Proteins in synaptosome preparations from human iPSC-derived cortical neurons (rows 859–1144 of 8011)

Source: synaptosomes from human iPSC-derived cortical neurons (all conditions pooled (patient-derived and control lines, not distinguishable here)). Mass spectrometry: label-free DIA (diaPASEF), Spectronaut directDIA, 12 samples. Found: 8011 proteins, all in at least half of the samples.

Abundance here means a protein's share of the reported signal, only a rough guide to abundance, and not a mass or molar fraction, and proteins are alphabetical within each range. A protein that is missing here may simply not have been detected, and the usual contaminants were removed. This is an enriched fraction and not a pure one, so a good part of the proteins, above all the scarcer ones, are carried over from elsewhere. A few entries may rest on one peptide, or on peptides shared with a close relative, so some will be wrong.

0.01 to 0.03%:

| gene | protein | annotated in |
| --- | --- | --- |
| A2ML1 | Alpha-2-macroglobulin-like protein 1 | secreted |
| ABHD10 | Palmitoyl-protein thioesterase ABHD10, mitochondrial | mitochondrion |
| ABI2 | Abl interactor 2 | cytoplasm and nucleus |
| ABI3 | ABI gene family member 3 | cytoplasm |
| ACAA2 | 3-ketoacyl-CoA thiolase, mitochondrial | mitochondrion |
| ACP2 | Lysosomal acid phosphatase | lysosome |
| ADO | 2-aminoethanethiol dioxygenase |  |
| AGAP3 | Arf-GAP with GTPase, ANK repeat and PH domain-containing protein 3 | cytoplasm |
| AGK | Acylglycerol kinase, mitochondrial | mitochondrion |
| AIMP2 | Aminoacyl tRNA synthase complex-interacting multifunctional protein 2 | cytoplasm and cytosol |
| AK3 | GTP:AMP phosphotransferase AK3, mitochondrial | mitochondrion |
| AKR1A1 | Aldo-keto reductase family 1 member A1 | cytoplasm and cytosol |
| AKR7A2 | Aflatoxin B1 aldehyde reductase member 2 | mitochondrion and Golgi |
| ALDH6A1 | Methylmalonate-semialdehyde/malonate-semialdehyde dehydrogenase [acylating], mitochondrial | mitochondrion |
| ANXA1 | Annexin A1 | nucleus and cytoplasm |
| AP3B2 | AP-3 complex subunit beta-2 | cytoplasmic vesicle and clathrin-coated vesicle membrane |
| ARMCX3 | Armadillo repeat-containing X-linked protein 3 | mitochondrion and cytoplasm |
| ATP1A2 | Sodium/potassium-transporting ATPase subunit alpha-2 | membrane and cell membrane |
| ATP1B2 | Sodium/potassium-transporting ATPase subunit beta-2 | cell membrane |
| ATP5MC3 | ATP synthase F(0) complex subunit C3, mitochondrial | mitochondrion |
| ATP6V0D1 | V-type proton ATPase subunit d 1 | membrane and lysosome |
| ATP6V1D | V-type proton ATPase subunit D | membrane and cytoplasmic vesicle |
| BABAM2 | BRISC and BRCA1-A complex member 2 | cytoplasm and nucleus |
| BAD | Bcl2-associated agonist of cell death | mitochondrion and cytoplasm |
| BCAP31 | B-cell receptor-associated protein 31 | endoplasmic reticulum |
| BCLAF1 | Bcl-2-associated transcription factor 1 | cytoplasm and nucleus |
| BPHL | Serine hydrolase BPHL | mitochondrion |
| BTF3 | Transcription factor BTF3 | cytoplasm and nucleus |
| BTF3L4 | Transcription factor BTF3 homolog 4 |  |
| BZW1 | eIF5-mimic protein 2 |  |
| CAB39L | Calcium-binding protein 39-like |  |
| CACNA2D1 | Voltage-dependent calcium channel subunit alpha-2/delta-1 | membrane and cell membrane |
| CALM1/CALM2/CALM3 | Calmodulin-1 | cytoplasm and cytoskeleton |
| CCAR2 | Cell cycle and apoptosis regulator protein 2 | nucleus and cytoplasm |
| CCDC88A | Girdin | cell membrane and cytoplasm |
| CDK17 | Cyclin-dependent kinase 17 |  |
| CENPF | Centromere protein F | cytoplasm and perinuclear region |
| CHCHD6 | MICOS complex subunit MIC25 | mitochondrion |
| CHLSN | Protein cholesin | secreted |
| CHMP6 | Charged multivesicular body protein 6 | endomembrane system and endosome membrane |
| CISD2 | CDGSH iron-sulfur domain-containing protein 2 | endoplasmic reticulum and mitochondrion |
| CNP | 2',3'-cyclic-nucleotide 3'-phosphodiesterase | membrane and melanosome |
| COPS2 | COP9 signalosome complex subunit 2 | cytoplasm and nucleus |
| COPS7B | COP9 signalosome complex subunit 7b | cytoplasm and nucleus |
| CORO1B | Coronin-1B | cytoplasm and cytoskeleton |
| COX6B1 | Cytochrome c oxidase subunit 6B1 | mitochondrion |
| CPNE1 | Copine-1 | nucleus and cytoplasm |
| CPNE2 | Copine-2 | cytoplasm and nucleus |
| CPNE5 | Copine-5 | perikaryon and cell projection |
| CRAT | Carnitine O-acetyltransferase | endoplasmic reticulum and peroxisome |
| CRYZ | Quinone oxidoreductase | cytoplasm |
| CSNK2A1 | Casein kinase II subunit alpha | nucleus |
| CSTB | Cystatin-B | cytoplasm and nucleus |
| CTBP1 | C-terminal-binding protein 1 | cytoplasm and nucleus |
| CTNNA2 | Catenin alpha-2 | cell membrane and cytoplasm |
| CYC1 | Cytochrome c1, heme protein, mitochondrial | mitochondrion |
| CYRIA | CYFIP-related Rac1 interactor A | membrane |
| DCTN3 | Dynactin subunit 3 | cytoplasm and cytoskeleton |
| DDAH1 | N(G),N(G)-dimethylarginine dimethylaminohydrolase 1 |  |
| DDX1 | ATP-dependent RNA helicase DDX1 | nucleus and cytoplasm |
| DHCR7 | 7-dehydrocholesterol reductase | endoplasmic reticulum |
| DHTKD1 | 2-oxoadipate dehydrogenase complex component E1 | mitochondrion |
| DNAH2 | Dynein axonemal heavy chain 2 | cytoplasm and cytoskeleton |
| DNAJA2 | DnaJ homolog subfamily A member 2 | membrane |
| DNM1 | Dynamin-1 | cell membrane and membrane |
| DNM3 | Dynamin-3 | cytoplasm and cytoskeleton |
| DYNLT1 | Dynein light chain Tctex-type 1 | Golgi and cytoplasm |
| EEF1B2 | Elongation factor 1-beta |  |
| EFNB2 | Ephrin-B2 | cell membrane and cell junction |
| EIF3F | Eukaryotic translation initiation factor 3 subunit F | cytoplasm |
| ELAVL3 | ELAV-like protein 3 |  |
| EMD | Emerin | nucleus |
| ENO2 | Gamma-enolase | cytoplasm and cell membrane |
| EPRS1 | Bifunctional glutamate/proline--tRNA ligase | cytoplasm and cytosol |
| ESD | S-formylglutathione hydrolase | cytoplasm and cytoplasmic vesicle |
| FAM110B | Protein FAM110B | cytoplasm and cytoskeleton |
| FAM241B | Protein FAM241B | membrane |
| FARP1 | FERM, ARHGEF and pleckstrin domain-containing protein 1 | cell membrane and synapse |
| FARSA | Phenylalanine--tRNA ligase alpha subunit | cytoplasm |
| FDPS | Farnesyl pyrophosphate synthase | cytoplasm |
| FDXR | NADPH:adrenodoxin oxidoreductase, mitochondrial | mitochondrion |
| FERMT2 | Fermitin family homolog 2 | cytoplasm and cell cortex |
| FKBP4 | Peptidyl-prolyl cis-trans isomerase FKBP4 | cytoplasm and cytosol |
| FN3K | Fructosamine-3-kinase |  |
| FXR1 | RNA-binding protein FXR1 | cytoplasm and cytoplasmic ribonucleoprotein granule |
| G6PD | Glucose-6-phosphate 1-dehydrogenase | cytoplasm and cytosol |
| GARS1 | Glycine--tRNA ligase | cytoplasm and cell projection |
| GLB1 | Beta-galactosidase | lysosome and cytoplasm |
| GLOD4 | Glyoxalase domain-containing protein 4 | mitochondrion |
| GMFB | Glia maturation factor beta |  |
| GNG12 | Guanine nucleotide-binding protein G(I)/G(S)/G(O) subunit gamma-12 | cell membrane |
| GPC1 | Glypican-1 | cell membrane and endosome |
| GPC4 | Glypican-4 | cell membrane and secreted |
| GPHN | Gephyrin | postsynaptic cell membrane and cell membrane |
| GPX4 | Phospholipid hydroperoxide glutathione peroxidase GPX4 | mitochondrion and cytoplasm |
| GSK3B | Glycogen synthase kinase-3 beta | cytoplasm and nucleus |
| GSTM3 | Glutathione S-transferase Mu 3 | cytoplasm |
| H2BC20P/H2BC19P | Putative histone H2B type 2-C | nucleus and chromosome |
| H3C1/H3C15 | Histone H3.1 | nucleus and chromosome |
| HADHA | Trifunctional enzyme subunit alpha, mitochondrial | mitochondrion |
| HARS1 | Histidine--tRNA ligase, cytoplasmic | cytoplasm |
| HDAC2 | Histone deacetylase 2 | nucleus and cytoplasm |
| HEXB | Beta-hexosaminidase subunit beta | lysosome and cytoplasmic vesicle |
| HMGA1 | High mobility group protein HMG-I/HMG-Y | nucleus and chromosome |
| HNRNPA3 | Heterogeneous nuclear ribonucleoprotein A3 | nucleus |
| HNRNPAB | Heterogeneous nuclear ribonucleoprotein A/B | nucleus and cytoplasm |
| HNRNPDL | Heterogeneous nuclear ribonucleoprotein D-like | nucleus and cytoplasm |
| HP1BP3 | Heterochromatin protein 1-binding protein 3 | nucleus and chromosome |
| HSD17B10 | 3-hydroxyacyl-CoA dehydrogenase type-2 | mitochondrion |
| HSPA2 | Heat shock-related 70 kDa protein 2 | cytoplasm and cytoskeleton |
| IGF2BP3 | Insulin-like growth factor 2 mRNA-binding protein 3 | nucleus and cytoplasm |
| IQGAP2 | Ras GTPase-activating-like protein IQGAP2 |  |
| ISOC1 | Isochorismatase domain-containing protein 1 |  |
| KHDRBS1 | KH domain-containing, RNA-binding, signal transduction-associated protein 1 | nucleus and cytoplasm |
| KIFBP | KIF-binding protein | cytoplasm and cytoskeleton |
| LARS1 | Leucine--tRNA ligase, cytoplasmic | cytoplasm |
| LARS2 | Leucine--tRNA ligase, mitochondrial | mitochondrion |
| LIN7A | Protein lin-7 homolog A | cell membrane and basolateral cell membrane |
| LMNB2 | Lamin-B2 | nucleus |
| LNPK | Endoplasmic reticulum junction formation protein lunapark | endoplasmic reticulum |
| LRP1 | Prolow-density lipoprotein receptor-related protein 1 | cell membrane and membrane |
| LRRC47 | Leucine-rich repeat-containing protein 47 |  |
| LSAMP | Limbic system-associated membrane protein | cell membrane |
| LSM14B | Protein LSM14 homolog B | cytoplasm and cytoplasmic ribonucleoprotein granule |
| LTA4H | Leukotriene A-4 hydrolase | cytoplasm |
| LUC7L | Putative RNA-binding protein Luc7-like 1 |  |
| LYRM7 | Complex III assembly factor LYRM7 | mitochondrion |
| MAGED2 | Melanoma-associated antigen D2 |  |
| MAP7D1 | MAP7 domain-containing protein 1 | cytoplasm and cytoskeleton |
| MAPRE1 | Microtubule-associated protein RP/EB family member 1 | cytoplasm and cytoskeleton |
| MCTS1 | Malignant T-cell-amplified sequence 1 | cytoplasm |
| MLEC | Malectin | endoplasmic reticulum |
| MMUT | Methylmalonyl-CoA mutase, mitochondrial | mitochondrion and cytoplasm |
| MOB4 | MOB-like protein phocein | cytoplasm and perinuclear region |
| MPST | 3-mercaptopyruvate sulfurtransferase | cytoplasm and mitochondrion |
| MRPL41 | Large ribosomal subunit protein mL41 | mitochondrion |
| MRPL58 | Large ribosomal subunit protein mL62 | mitochondrion |
| MRRF | Ribosome-recycling factor, mitochondrial | mitochondrion |
| MTCH2 | Mitochondrial carrier homolog 2 | mitochondrion |
| MTDH | Protein LYRIC | endoplasmic reticulum and nucleus |
| MTFR1L | Mitochondrial fission regulator 1-like | mitochondrion |
| MYG1 | MYG1 exonuclease | nucleus and nucleoplasm |
| MYL6B | Myosin light chain 6B |  |
| NAP1L1 | Nucleosome assembly protein 1-like 1 | nucleus and melanosome |
| NARS1 | Asparagine--tRNA ligase, cytoplasmic | cytoplasm |
| NDRG4 | Protein NDRG4 | cytoplasm and cytosol |
| NDUFA5 | NADH dehydrogenase [ubiquinone] 1 alpha subcomplex subunit 5 | mitochondrion |
| NDUFS8 | NADH dehydrogenase [ubiquinone] iron-sulfur protein 8, mitochondrial | mitochondrion |
| NEO1 | Neogenin | cell membrane |
| NIPSNAP3B | Protein NipSnap homolog 3B |  |
| NIT2 | Omega-amidase NIT2 | cytoplasm |
| NPM1 | Nucleophosmin | nucleus and nucleolus |
| NSDHL | Sterol-4-alpha-carboxylate 3-dehydrogenase, decarboxylating | endoplasmic reticulum and lipid droplet |
| NT5DC2 | 5'-nucleotidase domain-containing protein 2 | cytoplasm |
| NUDT3 | Diphosphoinositol polyphosphate phosphohydrolase 1 | cytoplasm and nucleus |
| NUDT9 | ADP-ribose pyrophosphatase, mitochondrial | mitochondrion |
| OPA1 | Dynamin-like GTPase OPA1, mitochondrial | mitochondrion |
| OSBP | Oxysterol-binding protein 1 | cytoplasm and cytosol |
| P4HA1 | Prolyl 4-hydroxylase subunit alpha-1 | endoplasmic reticulum |
| PANX1 | Pannexin-1 | cell membrane and endoplasmic reticulum |
| PARP1 | Poly [ADP-ribose] polymerase 1 | chromosome and nucleus |
| PCCB | Propionyl-CoA carboxylase beta chain, mitochondrial | mitochondrion |
| PCNP | PEST proteolytic signal-containing nuclear protein | nucleus |
| PCYOX1 | Prenylcysteine oxidase 1 | lysosome |
| PDCD6 | Programmed cell death protein 6 | endoplasmic reticulum and cytoplasmic vesicle |
| PDLIM3 | PDZ and LIM domain protein 3 | cytoplasm and myofibril |
| PFKP | ATP-dependent 6-phosphofructokinase, platelet type | cytoplasm |
| PHB1 | Prohibitin 1 | mitochondrion and nucleus |
| PHYHIPL | Phytanoyl-CoA hydroxylase-interacting protein-like |  |
| PMVK | Phosphomevalonate kinase | cytoplasm and cytosol |
| PON2 | Serum paraoxonase/arylesterase 2 | membrane |
| PPA2 | Inorganic pyrophosphatase 2, mitochondrial | mitochondrion |
| PPIF | Peptidyl-prolyl cis-trans isomerase F, mitochondrial | mitochondrion |
| PPP1CB | Serine/threonine-protein phosphatase PP1-beta catalytic subunit | cytoplasm and nucleus |
| PPP1R18 | Phostensin | cytoplasm and cytoskeleton |
| PPP1R9B | Neurabin-2 | cytoplasm and cytoskeleton |
| PRAF2 | PRA1 family protein 2 | endosome membrane |
| PRKCA | Protein kinase C alpha type | cytoplasm and cell membrane |
| PRRT1 | Proline-rich transmembrane protein 1 | cell membrane and synapse |
| PSMA5 | Proteasome subunit alpha type-5 | cytoplasm and nucleus |
| PSMA6 | Proteasome subunit alpha type-6 | cytoplasm and nucleus |
| PSMB5 | Proteasome subunit beta type-5 | cytoplasm and nucleus |
| PSMC4 | 26S proteasome regulatory subunit 6B | cytoplasm and nucleus |
| PSMD11 | 26S proteasome non-ATPase regulatory subunit 11 | nucleus and cytoplasm |
| PSMD12 | 26S proteasome non-ATPase regulatory subunit 12 |  |
| PSMD13 | 26S proteasome non-ATPase regulatory subunit 13 |  |
| PSMD7 | 26S proteasome non-ATPase regulatory subunit 7 |  |
| PTPRS | Receptor-type tyrosine-protein phosphatase S | cell membrane and cell projection |
| PWWP3A | PWWP domain-containing DNA repair factor 3A | nucleus |
| PYM1 | Partner of Y14 and mago | cytoplasm and nucleus |
| RAB14 | Ras-related protein Rab-14 | recycling endosome and early endosome membrane |
| RAB2A | Ras-related protein Rab-2A | endoplasmic reticulum and melanosome |
| RAB3A | Ras-related protein Rab-3A | cytoplasm and cytosol |
| RAB5B | Ras-related protein Rab-5B | cell membrane and early endosome membrane |
| RAC3 | Ras-related C3 botulinum toxin substrate 3 | cytoplasm and endomembrane system |
| RALB | Ras-related protein Ral-B | cell membrane and midbody |
| RAP1GDS1 | Rap1 GTPase-GDP dissociation stimulator 1 | cytoplasm and cytosol |
| RARS1 | Arginine--tRNA ligase, cytoplasmic | cytoplasm and cytosol |
| RAVER1 | Ribonucleoprotein PTB-binding 1 | nucleus and cytoplasm |
| RBM3 | RNA-binding protein 3 | nucleus and cytoplasm |
| RBM39 | RNA-binding protein 39 | nucleus |
| RBMX | RNA-binding motif protein, X chromosome | nucleus |
| RHOB | Rho-related GTP-binding protein RhoB | late endosome membrane and cell membrane |
| RIDA | 2-iminobutanoate/2-iminopropanoate deaminase | cytoplasm and nucleus |
| RO60 | RNA-binding protein RO60 | cytoplasm |
| RP2 | Protein XRP2 | cell membrane and cell projection |
| RPL21 | Large ribosomal subunit protein eL21 | cytoplasm and cytosol |
| RPL3 | Large ribosomal subunit protein uL3 | nucleus and nucleolus |
| RPL36 | Large ribosomal subunit protein eL36 | cytoplasm and cytosol |
| RPL36AL | Ribosomal protein eL42-like | cytoplasm |
| RPL38 | Large ribosomal subunit protein eL38 | cytoplasm |
| RPL5 | Large ribosomal subunit protein uL18 | cytoplasm and nucleus |
| RPS2 | Small ribosomal subunit protein uS5 | cytoplasm and nucleus |
| RPS21 | Small ribosomal subunit protein eS21 | cytoplasm and cytosol |
| RPS29 | Small ribosomal subunit protein uS14 | cytoplasm and cytosol |
| SARM1 | NAD(+) hydrolase SARM1 | cytoplasm and cell projection |
| SCCPDH | Saccharopine dehydrogenase-like oxidoreductase |  |
| SCRIB | Protein scribble homolog | cell membrane and cell junction |
| SDCBP | Syntenin-1 | cell junction and focal adhesion |
| SEC31A | Protein transport protein Sec31A | cytoplasm and cytoplasmic vesicle |
| SEC61G | Protein transport protein Sec61 subunit gamma | endoplasmic reticulum |
| SEPTIN6 | Septin-6 | cytoplasm and cytoskeleton |
| SF1 | Splicing factor 1 | nucleus |
| SF3B3 | Splicing factor 3B subunit 3 | nucleus |
| SFRP1 | Secreted frizzled-related protein 1 | secreted |
| SH3BGRL3 | SH3 domain-binding glutamic acid-rich-like protein 3 | cytoplasm and cytosol |
| SH3PXD2B | SH3 and PX domain-containing protein 2B | cytoplasm and cell projection |
| SHMT2 | Serine hydroxymethyltransferase, mitochondrial | mitochondrion and cytoplasm |
| SIAE | Sialate O-acetylesterase | lysosome and cytoplasm |
| SLC25A13 | Electrogenic aspartate/glutamate antiporter SLC25A13, mitochondrial | mitochondrion |
| SLC25A24 | Mitochondrial adenyl nucleotide antiporter SLC25A24 | mitochondrion |
| SLC39A10 | Zinc transporter ZIP10 | cell membrane and apical cell membrane |
| SMURF1 | E3 ubiquitin-protein ligase SMURF1 | cytoplasm and cell membrane |
| SNAP25 | Synaptosomal-associated protein 25 | cytoplasm and perinuclear region |
| SNAPIN | SNARE-associated protein Snapin | membrane and cytoplasm |
| SNRPA | U1 small nuclear ribonucleoprotein A | nucleus |
| SNRPB | Small nuclear ribonucleoprotein-associated proteins B and B' | cytoplasm and cytosol |
| SNW1 | SNW domain-containing protein 1 | nucleus |
| SNX12 | Sorting nexin-12 | membrane |
| SORBS2 | Sorbin and SH3 domain-containing protein 2 | cytoplasm and perinuclear region |
| SORD | Sorbitol dehydrogenase | mitochondrion and cell projection |
| SOX21 | Transcription factor SOX-21 | nucleus |
| SRP72 | Signal recognition particle subunit SRP72 | cytoplasm and endoplasmic reticulum |
| SRR | Serine racemase |  |
| SRSF2 | Serine/arginine-rich splicing factor 2 | nucleus and nucleoplasm |
| SRSF5 | Serine/arginine-rich splicing factor 5 | nucleus |
| SRSF6 | Serine/arginine-rich splicing factor 6 | nucleus |
| SSR4 | Translocon-associated protein subunit delta | endoplasmic reticulum |
| STAU1 | Double-stranded RNA-binding protein Staufen homolog 1 | cytoplasm and rough endoplasmic reticulum |
| STX1B | Syntaxin-1B | membrane and nucleus |
| SUB1 | Activated RNA polymerase II transcriptional coactivator p15 | nucleus |
| SUPT16H | FACT complex subunit SPT16 | nucleus and chromosome |
| TALDO1 | Transaldolase | nucleus and cytoplasm |
| TAX1BP3 | Tax1-binding protein 3 | cytoplasm and nucleus |
| TBCD | Tubulin-specific chaperone D | cell junction and tight junction |
| TIMM50 | Mitochondrial import inner membrane translocase subunit TIM50 | mitochondrion and nucleus |
| TLN1 | Talin-1 | cell projection and ruffle membrane |
| TM9SF3 | Transmembrane 9 superfamily member 3 | membrane |
| TMED10 | Transmembrane emp24 domain-containing protein 10 | endoplasmic reticulum and Golgi |
| TMEM97 | Sigma intracellular receptor 2 | rough endoplasmic reticulum membrane and nucleus |
| TMLHE | Trimethyllysine dioxygenase, mitochondrial | mitochondrion |
| TNKS1BP1 | 182 kDa tankyrase-1-binding protein | nucleus and cytoplasm |
| TNPO1 | Transportin-1 | cytoplasm and nucleus |
| TOLLIP | Toll-interacting protein | cytoplasm and endosome |
| TOR1AIP1 | Torsin-1A-interacting protein 1 | nucleus |
| TPR | Nucleoprotein TPR | nucleus and nuclear pore complex |
| TRAP1 | Heat shock protein 75 kDa, mitochondrial | mitochondrion |
| TRIO | Triple functional domain protein | cytoplasm and cell projection |
| TUBAL3 | Tubulin alpha chain-like 3 | cytoplasm and cytoskeleton |
| TWF2 | Twinfilin-2 | cytoplasm and cytoskeleton |
| UBE2D3 | Ubiquitin-conjugating enzyme E2 D3 | cell membrane and endosome membrane |
| UBE2K | Ubiquitin-conjugating enzyme E2 K | cytoplasm |
| UBXN1 | UBX domain-containing protein 1 | cytoplasm |
| UFD1 | Ubiquitin recognition factor in ER-associated degradation protein 1 | nucleus and cytoplasm |
| UPF1 | Regulator of nonsense transcripts 1 | cytoplasm and p-body |
| USP5 | Ubiquitin carboxyl-terminal hydrolase 5 | cytoplasm and stress granule |
| USP9X | Ubiquitin carboxyl-terminal hydrolase 9X | cytoplasm and cytosol |
| VPS45 | Vacuolar protein sorting-associated protein 45 | Golgi and endosome membrane |
| WARS1 | Tryptophan--tRNA ligase, cytoplasmic | cytoplasm |
| WASF3 | Actin-binding protein WASF3 | cytoplasm and cytoskeleton |
| WASL | Actin nucleation-promoting factor WASL | cytoplasm and cytoskeleton |
| WDR7 | WD repeat-containing protein 7 |  |
| XPNPEP1 | Xaa-Pro aminopeptidase 1 | cytoplasm and cytosol |
| YARS1 | Tyrosine--tRNA ligase, cytoplasmic | cytoplasm and nucleus |
| YLPM1 | YLP motif-containing protein 1 | nucleus |
| YTHDF3 | YTH domain-containing family protein 3 | cytoplasm and cytosol |